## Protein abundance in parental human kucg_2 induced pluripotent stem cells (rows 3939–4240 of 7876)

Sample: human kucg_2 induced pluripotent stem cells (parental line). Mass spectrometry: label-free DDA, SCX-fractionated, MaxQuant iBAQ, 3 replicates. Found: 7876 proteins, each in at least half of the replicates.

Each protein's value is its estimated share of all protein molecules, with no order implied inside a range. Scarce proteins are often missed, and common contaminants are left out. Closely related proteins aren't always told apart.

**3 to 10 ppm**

| gene name | protein name |
| --- | --- |
| ABHD11 | sn-1-specific diacylglycerol lipase ABHD11 |
| ABHD17B | Alpha/beta hydrolase domain-containing protein 17B |
| ABI1 | Abl interactor 1 |
| ABI2 | Abl interactor 2 |
| ABT1 | Activator of basal transcription 1 |
| ACAD11 | Acyl-CoA dehydrogenase family member 11 |
| ACSS2 | Acetyl-coenzyme A synthetase, cytoplasmic |
| ACTBL2 | Beta-actin-like protein 2 |
| ACTR6 | Actin-related protein 6 |
| ADGB | Androglobin |
| ADPGK | ADP-dependent glucokinase |
| ALG12 | Dol-P-Man:Man(7)GlcNAc(2)-PP-Dol alpha-1,6-mannosyltransferase |
| ALG6 | Dolichyl pyrophosphate Man9GlcNAc2 alpha-1,3-glucosyltransferase |
| ANAPC1 | Anaphase-promoting complex subunit 1 |
| ANAPC4 | Anaphase-promoting complex subunit 4 |
| ANAPC5 | Anaphase-promoting complex subunit 5 |
| ANKRD28 | Serine/threonine-protein phosphatase 6 regulatory ankyrin repeat subunit A |
| ANKRD39 | Ankyrin repeat domain-containing protein 39 |
| ARHGEF16 | Rho guanine nucleotide exchange factor 16 |
| ARIH2 | E3 ubiquitin-protein ligase ARIH2 |
| ARL2BP | ADP-ribosylation factor-like protein 2-binding protein |
| ASL | Argininosuccinate lyase |
| ATE1 | Arginyl-tRNA--protein transferase 1 |
| ATP1A2 | Sodium/potassium-transporting ATPase subunit alpha-2 |
| ATP2B4 | Plasma membrane calcium-transporting ATPase 4 |
| ATP6V0A2 | V-type proton ATPase 116 kDa subunit a 2 |
| BAG5 | BAG family molecular chaperone regulator 5 |
| BCAR1 | Breast cancer anti-estrogen resistance protein 1 |
| BDH1 | D-beta-hydroxybutyrate dehydrogenase, mitochondrial |
| BIRC6 | Dual E2 ubiquitin-conjugating enzyme/E3 ubiquitin-protein ligase BIRC6 |
| BLOC1S6 | Biogenesis of lysosome-related organelles complex 1 subunit 6 |
| BOD1L1 | Biorientation of chromosomes in cell division protein 1-like 1 |
| BPNT2 | Golgi-resident adenosine 3',5'-bisphosphate 3'-phosphatase |
| C1orf174 | UPF0688 protein C1orf174 |
| C9orf40 | Uncharacterized protein C9orf40 |
| CAMK1 | Calcium/calmodulin-dependent protein kinase type 1 |
| CAMKV | CaM kinase-like vesicle-associated protein |
| CAMLG | Guided entry of tail-anchored proteins factor CAMLG |
| CARNMT1 | Carnosine N-methyltransferase |
| CCDC51 | Mitochondrial potassium channel |
| CD200 | OX-2 membrane glycoprotein |
| CD44 | CD44 antigen |
| CDC37L1 | Hsp90 co-chaperone Cdc37-like 1 |
| CDCA2 | Cell division cycle-associated protein 2 |
| CDS2 | Phosphatidate cytidylyltransferase 2 |
| CEBPZOS | Protein CEBPZOS |
| CECR2 | Chromatin remodeling regulator CECR2 |
| CEND1 | Cell cycle exit and neuronal differentiation protein 1 |
| CENPP | Centromere protein P |
| CERS4 | Ceramide synthase 4 |
| CERS6 | Ceramide synthase 6 |
| CHD7 | Chromodomain-helicase-DNA-binding protein 7 |
| CHD8 | Chromodomain-helicase-DNA-binding protein 8 |
| CHTF18 | Chromosome transmission fidelity protein 18 homolog |
| CHTF8 | Chromosome transmission fidelity protein 8 homolog |
| CLASP2 | CLIP-associating protein 2 |
| CLCN7 | H(+)/Cl(-) exchange transporter 7 |
| CLK2 | Dual specificity protein kinase CLK2 |
| COG6 | Conserved oligomeric Golgi complex subunit 6 |
| COL18A1 | Collagen alpha-1(XVIII) chain |
| CRIPT | Cysteine-rich PDZ-binding protein |
| CUEDC2 | CUE domain-containing protein 2 |
| CYP20A1 | Cytochrome P450 20A1 |
| DAG1 | Dystroglycan 1 |
| DAXX | Death domain-associated protein 6 |
| DENND10/DENND10P1 | DENN domain-containing protein 10 |
| DERL2 | Derlin-2 |
| DHX57 | Putative ATP-dependent RNA helicase DHX57 |
| DHX8 | ATP-dependent RNA helicase DHX8 |
| DIAPH3 | Protein diaphanous homolog 3 |
| DNAJC13 | DnaJ homolog subfamily C member 13 |
| DNAJC17 | DnaJ homolog subfamily C member 17 |
| DNAJC25/GNG10 | DnaJ homolog subfamily C member 25 |
| DNAJC5 | DnaJ homolog subfamily C member 5 |
| DNPH1 | 5-hydroxymethyl-dUMP N-hydrolase |
| DYM | Dymeclin |
| ECT2 | Protein ECT2 |
| EED | Polycomb protein EED |
| EIF4G3 | Eukaryotic translation initiation factor 4 gamma 3 |
| EOGT | EGF domain-specific O-linked N-acetylglucosamine transferase |
| ESYT2 | Extended synaptotagmin-2 |
| EXOC1 | Exocyst complex component 1 |
| EXOC3 | Exocyst complex component 3 |
| EXOC8 | Exocyst complex component 8 |
| FAM169A | Soluble lamin-associated protein of 75 kDa |
| FAM210A | Protein FAM210A |
| FBXL18 | F-box/LRR-repeat protein 18 |
| FBXO7 | F-box only protein 7 |
| FDX1 | Adrenodoxin, mitochondrial |
| FDXR | NADPH:adrenodoxin oxidoreductase, mitochondrial |
| FGFR1OP2 | FGFR1 oncogene partner 2 |
| FIBP | Acidic fibroblast growth factor intracellular-binding protein |
| FKBP14 | Peptidyl-prolyl cis-trans isomerase FKBP14 |
| FNBP1 | Formin-binding protein 1 |
| GABPB1 | GA-binding protein subunit beta-1 |
| GALM | Galactose mutarotase |
| GBF1 | Golgi-specific brefeldin A-resistance guanine nucleotide exchange factor 1 |
| GCC2 | GRIP and coiled-coil domain-containing protein 2 |
| GFM2 | Ribosome-releasing factor 2, mitochondrial |
| GNA11 | Guanine nucleotide-binding protein subunit alpha-11 |
| GOLGB1 | Golgin subfamily B member 1 |
| GOLIM4 | Golgi integral membrane protein 4 |
| GPC3 | Glypican-3 |
| GPCPD1 | Glycerophosphocholine phosphodiesterase GPCPD1 |
| GPSM1 | G-protein-signaling modulator 1 |
| GRB7 | Growth factor receptor-bound protein 7 |
| GSDMD | Gasdermin-D |
| GSTK1 | Glutathione S-transferase kappa 1 |
| GTF2H2C | General transcription factor IIH subunit 2-like protein |
| GTPBP6 | Putative GTP-binding protein 6 |
| HACD2 | Very-long-chain (3R)-3-hydroxyacyl-CoA dehydratase 2 |
| HAUS1 | HAUS augmin-like complex subunit 1 |
| HAX1 | HCLS1-associated protein X-1 |
| HGH1 | Protein HGH1 homolog |
| HIGD2A | HIG1 domain family member 2A, mitochondrial |
| HS2ST1 | Heparan sulfate 2-O-sulfotransferase 1 |
| HSCB | Iron-sulfur cluster co-chaperone protein HscB |
| HSD11B2 | 11-beta-hydroxysteroid dehydrogenase type 2 |
| INF2 | Inverted formin-2 |
| ING1 | Inhibitor of growth protein 1 |
| INTS12 | Integrator complex subunit 12 |
| INTS7 | Integrator complex subunit 7 |
| IQCB1 | IQ calmodulin-binding motif-containing protein 1 |
| JAM3 | Junctional adhesion molecule C |
| JMJD6 | Bifunctional arginine demethylase and lysyl-hydroxylase JMJD6 |
| KCTD14 | BTB/POZ domain-containing protein KCTD14 |
| KCTD5 | BTB/POZ domain-containing protein KCTD5 |
| KIAA1217 | Sickle tail protein homolog |
| KIF20B | Kinesin-like protein KIF20B |
| KLC4 | Kinesin light chain 4 |
| KLHDC4 | Kelch domain-containing protein 4 |
| LAMB1 | Laminin subunit beta-1 |
| LEO1 | RNA polymerase-associated protein LEO1 |
| LGALS1 | Galectin-1 |
| LIN7A | Protein lin-7 homolog A |
| LMAN2L | VIP36-like protein |
| LRATD2 | Protein LRATD2 |
| LRP1 | Prolow-density lipoprotein receptor-related protein 1 |
| LRRC20 | Leucine-rich repeat-containing protein 20 |
| LRSAM1 | E3 ubiquitin-protein ligase LRSAM1 |
| MACROD1 | ADP-ribose glycohydrolase MACROD1 |
| MAGI1 | Membrane-associated guanylate kinase, WW and PDZ domain-containing protein 1 |
| MAN2B1 | Lysosomal alpha-mannosidase |
| MANBA | Beta-mannosidase |
| MAPK3 | Mitogen-activated protein kinase 3 |
| MCRIP2 | MAPK regulated corepressor interacting protein 2 |
| MED24 | Mediator of RNA polymerase II transcription subunit 24 |
| MED27 | Mediator of RNA polymerase II transcription subunit 27 |
| MED30 | Mediator of RNA polymerase II transcription subunit 30 |
| MFN1 | Mitofusin-1 |
| MIOS | GATOR2 complex protein MIOS |
| MMTAG2 | Multiple myeloma tumor-associated protein 2 |
| MPC2 | Mitochondrial pyruvate carrier 2 |
| MRPL35 | Large ribosomal subunit protein bL35m |
| MYH14 | Myosin-14 |
| MYO5A | Unconventional myosin-Va |
| NCAPD3 | Condensin-2 complex subunit D3 |
| NCK2 | Cytoplasmic protein NCK2 |
| NDUFAF7 | Protein arginine methyltransferase NDUFAF7, mitochondrial |
| NEMF | Ribosome quality control complex subunit NEMF |
| NGLY1 | Peptide-N(4)-(N-acetyl-beta-glucosaminyl)asparagine amidase |
| NHSL3 | NHS-like protein 3 |
| NMRAL1 | NmrA-like family domain-containing protein 1 |
| NOA1 | Nitric oxide-associated protein 1 |
| NTHL1 | Endonuclease III-like protein 1 |
| NUP42 | Nucleoporin NUP42 |
| OSBPL10 | Oxysterol-binding protein-related protein 10 |
| OXNAD1 | Oxidoreductase NAD-binding domain-containing protein 1 |
| P3H2 | Prolyl 3-hydroxylase 2 |
| P3H3 | Prolyl 3-hydroxylase 3 |
| PALLD | Palladin |
| PAXBP1 | PAX3- and PAX7-binding protein 1 |
| PAXX | Protein PAXX |
| PCGF2 | Polycomb group RING finger protein 2 |
| PDCD4 | Programmed cell death protein 4 |
| PHF10 | PHD finger protein 10 |
| PHF14 | PHD finger protein 14 |
| PHKA1 | Phosphorylase b kinase regulatory subunit alpha, skeletal muscle isoform |
| PIGT | GPI-anchor transamidase component PIGT |
| PLIN2 | Perilipin-2 |
| PLXNB2 | Plexin-B2 |
| PNISR | Arginine/serine-rich protein PNISR |
| POLR3E | DNA-directed RNA polymerase III subunit RPC5 |
| PPFIA1 | Liprin-alpha-1 |
| PPIL2 | RING-type E3 ubiquitin-protein ligase PPIL2 |
| PPP1R14B | Protein phosphatase 1 regulatory subunit 14B |
| PPP6R1 | Serine/threonine-protein phosphatase 6 regulatory subunit 1 |
| PRKAA1 | 5'-AMP-activated protein kinase catalytic subunit alpha-1 |
| PRKCD | Protein kinase C delta type |
| PRKD2 | Serine/threonine-protein kinase D2 |
| PRODH | Proline dehydrogenase 1, mitochondrial |
| PRPF39 | Pre-mRNA-processing factor 39 |
| PRRC2B | Protein PRRC2B |
| PTPN9 | Tyrosine-protein phosphatase non-receptor type 9 |
| PUS3 | tRNA pseudouridine(38/39) synthase |
| RAB12 | Ras-related protein Rab-12 |
| RAB19 | Ras-related protein Rab-19 |
| RAB23 | Ras-related protein Rab-23 |
| RAB2B | Ras-related protein Rab-2B |
| RAB3C | Ras-related protein Rab-3C |
| RAD1 | Cell cycle checkpoint protein RAD1 |
| RAD51 | DNA repair protein RAD51 homolog 1 |
| RALB | Ras-related protein Ral-B |
| RALBP1 | RalA-binding protein 1 |
| RB1 | Retinoblastoma-associated protein |
| RBBP9 | Serine hydrolase RBBP9 |
| RBL1 | Retinoblastoma-like protein 1 |
| RHOC | Rho-related GTP-binding protein RhoC |
| RIPK1 | Receptor-interacting serine/threonine-protein kinase 1 |
| RMI2 | RecQ-mediated genome instability protein 2 |
| RNF214 | RING finger protein 214 |
| RNF25 | E3 ubiquitin-protein ligase RNF25 |
| RNF5 | E3 ubiquitin-protein ligase RNF5 |
| RNGTT | mRNA-capping enzyme |
| ROR1 | Inactive tyrosine-protein kinase transmembrane receptor ROR1 |
| RP2 | Protein XRP2 |
| RPS6KB1 | Ribosomal protein S6 kinase beta-1 |
| RRAS | Ras-related protein R-Ras |
| RTL8C/RTL8B | Retrotransposon Gag-like protein 8C |
| RUFY1 | RUN and FYVE domain-containing protein 1 |
| SAP130 | Histone deacetylase complex subunit SAP130 |
| SCAF11 | Protein SCAF11 |
| SCAMP2 | Secretory carrier-associated membrane protein 2 |
| SCARB1 | Scavenger receptor class B member 1 |
| SELENOS | Selenoprotein S |
| SFSWAP | Splicing factor, suppressor of white-apricot homolog |
| SH3D19 | SH3 domain-containing protein 19 |
| SHTN1 | Shootin-1 |
| SIX4 | Homeobox protein SIX4 |
| SKIC2 | Superkiller complex protein 2 |
| SKP2 | S-phase kinase-associated protein 2 |
| SLC12A9 | Solute carrier family 12 member 9 |
| SLC25A26 | Mitochondrial S-adenosylmethionine carrier protein |
| SLC4A1AP | Kanadaptin |
| SLK | STE20-like serine/threonine-protein kinase |
| SMUG1 | Single-strand selective monofunctional uracil DNA glycosylase |
| SNX17 | Sorting nexin-17 |
| SNX4 | Sorting nexin-4 |
| SORBS3 | Vinexin |
| SP4 | Transcription factor Sp4 |
| SPAG5 | Sperm-associated antigen 5 |
| SPR | Sepiapterin reductase |
| SS18L2 | SS18-like protein 2 |
| SSNA1 | Microtubule nucleation factor SSNA1 |
| STAT5B | Signal transducer and activator of transcription 5B |
| STK39 | STE20/SPS1-related proline-alanine-rich protein kinase |
| STX5 | Syntaxin-5 |
| SUGP1 | SURP and G-patch domain-containing protein 1 |
| SVBP | Small vasohibin-binding protein |
| SYT6 | Synaptotagmin-6 |
| SZRD1 | SUZ RNA-binding domain-containing |
| TDP1 | Tyrosyl-DNA phosphodiesterase 1 |
| TEAD4 | Transcriptional enhancer factor TEF-3 |
| TERF2IP | Telomeric repeat-binding factor 2-interacting protein 1 |
| TLE1 | Transducin-like enhancer protein 1 |
| TMEM106B | Transmembrane protein 106B |
| TMEM115 | Transmembrane protein 115 |
| TMEM126B | Complex I assembly factor TMEM126B, mitochondrial |
| TMEM179B | Transmembrane protein 179B |
| TMEM263 | Transmembrane protein 263 |
| TOR1B | Torsin-1B |
| TRIM5 | Tripartite motif-containing protein 5 |
| TRRAP | Transformation/transcription domain-associated protein |
| TSEN34 | tRNA-splicing endonuclease subunit Sen34 |
| TTC19 | Tetratricopeptide repeat protein 19, mitochondrial |
| TUBGCP2 | Gamma-tubulin complex component 2 |
| TUBGCP3 | Gamma-tubulin complex component 3 |
| TUFT1 | Tuftelin |
| TXN2 | Thioredoxin, mitochondrial |
| UBE2E2 | Ubiquitin-conjugating enzyme E2 E2 |
| UBE2J2 | Ubiquitin-conjugating enzyme E2 J2 |
| UBE4A | Ubiquitin conjugation factor E4 A |
| UGT8 | 2-hydroxyacylsphingosine 1-beta-galactosyltransferase |
| URB2 | Unhealthy ribosome biogenesis protein 2 homolog |
| USP24 | Ubiquitin carboxyl-terminal hydrolase 24 |
| USP28 | Ubiquitin carboxyl-terminal hydrolase 28 |
| USP8 | Ubiquitin carboxyl-terminal hydrolase 8 |
| UTF1 | Undifferentiated embryonic cell transcription factor 1 |
| VIPAS39 | Spermatogenesis-defective protein 39 homolog |
| VPS16 | Vacuolar protein sorting-associated protein 16 homolog |
| VPS26B | Vacuolar protein sorting-associated protein 26B |
| VPS33A | Vacuolar protein sorting-associated protein 33A |
| VWA5A | von Willebrand factor A domain-containing protein 5A |
| WAC | WW domain-containing adapter protein with coiled-coil |
| WBP4 | WW domain-binding protein 4 |
| WDCP | WD repeat and coiled-coil-containing protein |
| WDR4 | tRNA (guanine-N(7)-)-methyltransferase non-catalytic subunit WDR4 |
| WDR45B | WD repeat domain phosphoinositide-interacting protein 3 |
| WDR89 | WD repeat-containing protein 89 |
| XRCC4 | DNA repair protein XRCC4 |
| YBX2 | Y-box-binding protein 2 |
| ZC3H13 | Zinc finger CCCH domain-containing protein 13 |
| ZC3H18 | Zinc finger CCCH domain-containing protein 18 |
| ZGPAT | Zinc finger CCCH-type with G patch domain-containing protein |
| ZMYM4 | Zinc finger MYM-type protein 4 |
| ZNF146 | Zinc finger protein OZF |
| ZNF22 | Zinc finger protein 22 |
| ZNF24 | Zinc finger protein 24 |
| ZNF460 | Zinc finger protein 460 |
| ZNF48 | Zinc finger protein 48 |
| ZNF598 | E3 ubiquitin-protein ligase ZNF598 |
| ZWINT | Outer kinetochore KNL1 complex subunit ZWINT |